Staphylococcus aureus Large ribosomal subunit protein uL14 (rplN)

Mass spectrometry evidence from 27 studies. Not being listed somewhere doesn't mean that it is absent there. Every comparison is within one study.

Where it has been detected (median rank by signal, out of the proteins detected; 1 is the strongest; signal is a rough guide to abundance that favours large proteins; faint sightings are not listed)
cultured cells | no. 140 of 1300 (21 studies, middle half 48 to 240)

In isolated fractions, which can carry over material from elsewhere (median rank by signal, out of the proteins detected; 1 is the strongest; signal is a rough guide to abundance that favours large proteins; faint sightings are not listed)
cultured cells, cell surface | no. 85 of 540 (2 studies, 25 to 140)
cultured cells, cytoplasm | no. 140 of 730 (1 study)
cultured cells, culture medium | no. 130 of 540 (4 studies, 78 to 170)

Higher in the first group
monensin-resistant mutant 2 vs susceptible parent strain [Staphylococcus aureus USA300 JE2 strains grown in Mueller-Hinton broth]: 1.3-fold (n=2)
monensin-resistant mutant 4 vs susceptible parent strain [Staphylococcus aureus USA300 JE2 strains grown in Mueller-Hinton broth]: 1.3-fold (n=2)

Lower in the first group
stationary phase vs exponential phase [Staphylococcus aureus NCTC8325 cultures in Mueller-Hinton broth]: 2.2-fold (n=4)
3.13 µM I16 vs DMSO, exponential phase [Staphylococcus aureus NCTC 8325 cultures in exponential growth phase]: 1.5-fold (n=3)
cefazolin (16 µg/mL) vs untreated [Staphylococcus aureus USA300 JE2 cultures in BHI broth]: 2.1-fold (n=3)
growth on bovine serum vs growth on BHI [Staphylococcus aureus JE2 (MRSA) cultures grown on agar]: 2-fold (n=5)